== Bos taurus Glutamate--cysteine ligase regulatory subunit (GCLM) [Q2T9Y6] ==

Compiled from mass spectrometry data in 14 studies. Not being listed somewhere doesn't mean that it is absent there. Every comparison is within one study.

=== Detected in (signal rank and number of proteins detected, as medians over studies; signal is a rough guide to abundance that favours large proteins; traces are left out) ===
myoblasts  #620 of 4800 (1 study)
endometrial epithelial cells  #480 of 1700 (1 study)
MDBK cells (Bos taurus with Caprine alphaherpesvirus 1)  #1200 of 3100 (1 study)
MDBK cells  #1300 of 3100 (1 study)
kidney  #1700 of 5200 (1 study)
sperm  #1300 of 2500 (1 study)
soft palate epithelial cells (Bos taurus with Foot-and-mouth disease virus)  #1400 of 2400 (1 study)
rumen epithelium  #1500 of 3000 (1 study)
anterior pituitary  #2000 of 3800 (1 study)
submandibular gland  #2200 of 3100 (1 study)
arcuate nucleus  #2800 of 4300 (1 study)
testis  #2900 of 4400 (1 study)

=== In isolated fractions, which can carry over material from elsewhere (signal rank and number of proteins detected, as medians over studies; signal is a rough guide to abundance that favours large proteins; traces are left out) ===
uterine fluid, extracellular vesicles  #260 of 2100 (1 study)
vitreous humor, extracellular vesicles  #200 of 970 (1 study)
lens cortex, insoluble fraction  #300 of 1200 (1 study)

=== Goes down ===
conventional differentiation medium vs undifferentiated myoblasts in myoblast medium — primary bovine myoblast lines derived from skeletal muscle and expanded in culture — 1.9x (n=2)

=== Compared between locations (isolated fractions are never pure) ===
outer cortex region 1 vs outer cortex region 2 — soluble fraction of lens cortex fiber cells from bovine lenses — 1.9x higher (n=4)
outer cortex region 2 vs inner cortex — insoluble fraction of lens cortex fiber cells from bovine lenses — 3.7x higher (n=4)